# Uncharacterized oxidoreductase C663.09c (SPCC663.09c), Schizosaccharomyces pombe

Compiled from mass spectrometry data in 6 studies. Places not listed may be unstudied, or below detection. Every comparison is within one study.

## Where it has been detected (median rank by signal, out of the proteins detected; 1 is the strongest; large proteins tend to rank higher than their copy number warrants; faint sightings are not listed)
- cultured cells [rank 690 of 1800 (4 studies, 470 to 750)]

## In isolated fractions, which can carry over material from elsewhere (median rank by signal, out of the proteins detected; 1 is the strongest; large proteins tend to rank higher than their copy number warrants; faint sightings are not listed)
- cultured cells, culture medium [rank 680 of 2800 (1 study)]

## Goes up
- Schizosaccharomyces pombe whole-cell lysates | phosphate-free medium for 4 h vs before starvation | 1.4×
- Schizosaccharomyces pombe whole-cell lysates | phosphate-free medium for 8 h vs before starvation | 1.6×
- Schizosaccharomyces pombe whole-cell lysates | phosphate-free medium for 12 h vs before starvation | 1.6×
- Schizosaccharomyces pombe whole-cell lysates | phosphate-free medium for 24 h vs before starvation | 1.5×
- culture medium of Schizosaccharomyces pombe cells grown in defined synthetic medium for 12 h | phosphate starvation for 12 h vs phosphate-replete medium | 3.5× (n=3)

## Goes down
- fission yeast p41-nmt1:slp1 cells grown in EMM | thiamine (6 h, slp1 repression) vs 0 h | 1.6× (n=4)